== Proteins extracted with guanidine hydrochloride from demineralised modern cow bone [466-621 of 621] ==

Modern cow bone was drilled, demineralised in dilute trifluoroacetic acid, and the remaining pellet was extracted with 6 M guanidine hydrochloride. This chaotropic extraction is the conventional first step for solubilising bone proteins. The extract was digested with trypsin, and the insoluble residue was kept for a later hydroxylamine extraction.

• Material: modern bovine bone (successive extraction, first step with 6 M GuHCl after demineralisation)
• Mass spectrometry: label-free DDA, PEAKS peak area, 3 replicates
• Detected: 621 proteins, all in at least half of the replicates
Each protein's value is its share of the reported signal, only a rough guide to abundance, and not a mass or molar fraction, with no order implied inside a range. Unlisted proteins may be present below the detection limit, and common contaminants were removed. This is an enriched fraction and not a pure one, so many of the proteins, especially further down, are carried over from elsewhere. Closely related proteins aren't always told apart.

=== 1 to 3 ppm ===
ACTC1 (Actin, alpha cardiac muscle 1) [Q3ZC07]; ACTN1 (Alpha-actinin-1) [A0A3Q1MBS5]; C4A (Complement component 4A) [E1BH06]; CCT5 (T-complex protein 1 subunit epsilon) [F1MWD3]; COPG1 (Coatomer subunit gamma) [A0A3Q1LQI0]; CP (Ceruloplasmin) [A0A3Q1MI22]; CS (Citrate synthase, mitochondrial) [Q29RK1]; EFEMP2 (EGF containing fibulin extracellular matrix protein 2) [Q0IIG2]; F8SWQ9 (Slow skeletal troponin I); HNRNPAB (Heterogeneous nuclear ribonucleoprotein A/B) [Q3ZC44]; KERA (Keratocan) [O62702]; MACROH2A1 (Core histone macro-H2A) [A0A3Q1LZ47]; QSOX1 (Sulfhydryl oxidase) [A6QQA8]; RBMX (RNA-binding motif protein X chromosome) [D3JUI8]; RPS21 (Small ribosomal subunit protein eS21) [Q32PB8]; RPS28 (Small ribosomal subunit protein eS28) [Q56JX6]; SMPD3 (Sphingomyelin phosphodiesterase) [A0A3Q1MBB8]; TPM2 (Tropomyosin beta chain) [Q5KR48]; UGP2 (UTP--glucose-1-phosphate uridylyltransferase) [A0A3Q1M010]; UQCRC1 (UQCRC1 protein) [Q3MI02].

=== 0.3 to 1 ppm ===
ACAA2 (3-ketoacyl-CoA thiolase, mitochondrial) [Q3T0R7]; ACADVL (Very long-chain-specific acyl-CoA dehydrogenase mitochondrial) [A0A3Q1LQ76]; ACO1 (Cytoplasmic aconitate hydratase) [Q0VCU1]; ACTR1A (Actin related protein 1A) [A0A3Q1MF86]; ADH5 (S-(hydroxymethyl)glutathione dehydrogenase) [A0A3Q1LSZ6]; AK2 (Adenylate kinase 2, mitochondrial) [P08166]; ANG1 (Angiogenin-1) [P10152]; ARCN1 (Coatomer subunit delta) [P53619]; ARPC4 (Actin-related protein 2/3 complex subunit 4) [Q148J6]; ATP5PO (ATP synthase subunit O mitochondrial) [A0A3Q1MVM8]; CAMK2D (Calcium/calmodulin-dependent protein kinase) [A5D9F0]; CCT3 (T-complex protein 1 subunit gamma) [Q3T0K2]; CCT8 (T-complex protein 1 subunit theta) [Q3ZCI9]; CD109 (CD109 molecule) [A0A3Q1M299]; CHGA (Chromogranin-A) [A0A140T879]; CMPK1 (UMP-CMP kinase) [Q2KIW9]; COX6C (Cytochrome c oxidase subunit 6C) [P04038].
CYB5R3 (NADH-cytochrome b5 reductase) [A0A3Q1LMX0]; DDX17 (RNA helicase) [A7E307]; E1B871 (60S ribosomal protein L17); E1BG46 (60S ribosomal protein L17); E1BHA5 (40S ribosomal protein S19); ERP29 (Endoplasmic reticulum resident protein 29) [P81623]; F1MQJ8 (60S ribosomal protein L17); FAM20C (FAM20C golgi associated secretory pathway kinase) [F1MXQ3]; FGL2 (Fibroleukin) [Q29RY7]; FKBP11 (Peptidylprolyl isomerase) [F1MT51]; G3N288 (60S ribosomal protein L17); G3X861 (T-complex protein 1 subunit theta); GAPDHS (Glyceraldehyde-3-phosphate dehydrogenase, testis-specific) [Q2KJE5]; GLO1 (Lactoylglutathione lyase) [A4FUZ1]; GLRX (Glutaredoxin-1) [P10575]; GNAI2 (G protein subunit alpha i2) [A7MBH9]; GPC1 (Glypican-1) [A0A452DIL6].
GSTM1 (Glutathione S-transferase Mu 1) [Q9N0V4]; HNRNPA1 (Heterogeneous nuclear ribonucleoprotein A1) [P09867]; HNRNPM (Heteroous nuclear ribonucleoprotein M) [A0A3Q1MJD5]; HNRNPU (Heteroous nuclear ribonucleoprotein U) [A0A3Q1N134]; HNRNPUL2 (Heteroous nuclear ribonucleoprotein U like 2) [E1BNQ9]; HSD17B10 (3-hydroxyacyl-CoA dehydrogenase type-2) [O02691]; HSPA6 (Heat shock protein family A (Hsp70) member 6) [F1MWU9]; HSPA9 (Stress-70 protein mitochondrial) [GRP75_BOVIN]; IGF2 (Insulin-like growth factor II) [A0A3Q1LM00]; IGFALS (Insulin-like growth factor binding protein acid labile subunit) [Q09TE3]; IGFBP3 (Insulin-like growth factor-binding protein 3) [P20959]; IGL@ (IGL@ protein) [Q3T101]; IKBIP (Inhibitor of nuclear factor kappa-B kinase-interacting protein) [A2VE53]; LMNB2 (Lamin B2) [F1MJI7]; LOC100848353 (Heterogeneous nuclear ribonucleoprotein A1) [F1MTY3]; LOC283398 (Succinate-CoA ligase subunit beta) [A5D9G3]; LOC614922 (RRM domain-containing protein) [A0A3Q1MQM9].
LOXL4 (Lysyl oxidase homolog 4) [Q8MJ24]; LXN (Latexin) [F1N120]; MAP1B (Microtubule associated protein 1B) [F1N1S2]; MAP4 (Microtubule-associated protein) [G3N2G7]; MRC2 (Mannose receptor C type 2) [F1MPD1]; MSRA (Peptide-methionine (S)-S-oxide reductase) [A0A3Q1M909]; MTAP (S-methyl-5'-thioadenosine phosphorylase) [Q3MHF7]; MYL3 (Myosin light chain 3) [A0A3Q1MBD4]; MYLK (Myosin light chain kinase, smooth muscle) [Q28824]; NDUFS1 (NADH-ubiquinone oxidoreductase 75 kDa subunit, mitochondrial) [P15690]; NDUFS3 (NADH dehydrogenase [ubiquinone] iron-sulfur protein 3, mitochondrial) [P23709]; NID2 (Nidogen 2) [F1MF97]; P3H4 (Prolyl 3-hydroxylase family member 4 (inactive)) [F1MC10]; P81947 (Tubulin alpha-1B chain); PARP1 (Poly [ADP-ribose] polymerase 1) [P18493]; PCYOX1 (Prenylcysteine oxidase 1) [F1N2K1]; PGAM2 (Phosphoglycerate mutase 2) [Q32KV0].
PHB1 (Prohibitin 1) [Q3T165]; PHB2 (Prohibitin) [A0A3Q1LRZ4]; PHEX (Phosphate regulating endopeptidase homolog X-linked) [E1BKS5]; PHGDH (D-3-phosphoglycerate dehydrogenase) [A0A140T866]; PODN (Podocan) [E1BHH6]; PON1 (Paraoxonase) [Q2KIW1]; PRDX3 (Thioredoxin-dependent peroxide reductase, mitochondrial) [P35705]; PRKCSH (Glucosidase 2 subunit beta) [A0A3Q1MTB8]; PSMA3 (Proteasome subunit alpha type-3) [Q58DU5]; PSMA4 (Proteasome subunit alpha type-4) [Q3ZCK9]; PSMA8 (Proteasome subunit alpha type) [E1BD83]; PYCR3 (Pyrroline-5-carboxylate reductase 3) [Q58D08]; Q2KIT0 (Protein HP-20 homolog); Q862C2 (ATP synthase subunit O mitochondrial); Q862E3 (60S ribosomal protein L17); Q862G1 (Insulin-like growth factor II); Q862J9 (60S ribosomal protein L17).
RAB2B (RAB2B member RAS onco family) [A0A3Q1M7J6]; RAB6B (Ras-related protein Rab-6B) [A6QR46]; RAB7A (Ras-related protein Rab-7a) [F1MJQ1]; RCN1 (RCN1 protein) [A4IF88]; RDX (Radixin) [Q32LP2]; RHOC (Rho-related GTP-binding protein RhoC) [Q1RMJ6]; RNASE4 (Ribonuclease A family member 4) [A0A3Q1MIF5]; RPL17 (60S ribosomal protein L17) [A0A452DJF6]; RPL28 (Large ribosomal subunit protein eL28) [Q3T0L7]; RPL32 (Large ribosomal subunit protein eL32) [Q3SZQ6]; RPL37A (Large ribosomal subunit protein eL43) [Q3MIC0]; RPS11 (Small ribosomal subunit protein uS17) [Q3T0V4]; RPS19 (Small ribosomal subunit protein eS19) [Q32PD5]; RPS5 (Small ribosomal subunit protein uS7) [Q5E988]; RPS7 (Small ribosomal subunit protein eS7) [A6H769]; RSU1 (Ras suppressor protein 1) [Q5E9C0]; SEC23A (Protein transport protein SEC23) [F1MVW5].
SERPINA1 (Alpha-1-antiproteinase) [P34955]; SERPINA3-3 (Serpin A3-3) [G3N1U4]; SLC25A6 (ADP/ATP translocase 3) [P32007]; SORD (Sorbitol dehydrogenase) [Q58D31]; STIP1 (Stress-induced-phosphoprotein 1) [A0A3Q1LW78]; SUCLG1 (Succinate--CoA ligase) [A0A3Q1N238]; SUCLG2 (Succinate--CoA ligase [GDP-forming] subunit beta, mitochondrial) [Q3MHX5]; SYNCRIP (SYNCRIP protein) [A7E355]; THYN1 (Thymocyte nuclear protein 1) [A0A3Q1MXF1]; TLN1 (Talin 1) [F1MDH3]; TPP1 (Tripeptidyl-peptidase 1) [A0A3Q1LHR9]; TXN (Thioredoxin) [O97680]; UBA1 (E1 ubiquitin-activating enzyme) [A0A3Q1LKR8]; YWHAH (14-3-3 protein eta) [P68509].

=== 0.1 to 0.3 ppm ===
ABHD14B (Putative protein-lysine deacylase ABHD14B) [A7YY28]; ACTR1B (Beta-centractin) [G3N132]; AHCYL2 (Adenosylhomocysteinase 3) [A0A3Q1LYW5]; AK3 (GTP:AMP phosphotransferase AK3, mitochondrial) [P08760]; ALDH7A1 (Alpha-aminoadipic semialdehyde dehydrogenase) [Q2KJC9]; ARPC5 (Actin-related protein 2/3 complex subunit 5) [Q3SYX9]; CAT (Catalase) [P00432]; CPNE3 (CPNE3 protein) [A5PJY9]; CSPG4 (Chondroitin sulfate proteoglycan 4) [F1MY84]; DDX5 (Probable ATP-dependent RNA helicase DDX5) [A0A3Q1M155]; FH (Fumarate hydratase mitochondrial) [A0A3Q1LY08]; GNAI1 (Guanine nucleotide-binding protein G(i) subunit alpha-1) [P63097]; HSPA2 (Heat shock 70kDa protein 1A) [A7E3Q2].
LRRC15 (Leucine rich repeat containing 15) [F1MMI6]; NDUFV2 (NADH dehydrogenase [ubiquinone] flavoprotein 2, mitochondrial) [P04394]; PABPC1 (Polyadenylate-binding protein 1) [P61286]; RAB14 (Ras-related protein Rab-14) [Q3ZBG1]; SLC25A5 (ADP/ATP translocase) [A0A3Q1MF55]; VDAC3 (Voltage-dependent anion-selective channel protein 3) [A0A3Q1LHM2].

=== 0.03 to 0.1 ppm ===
PYGB (Alpha-1 4 glucan phosphorylase) [F1MU24].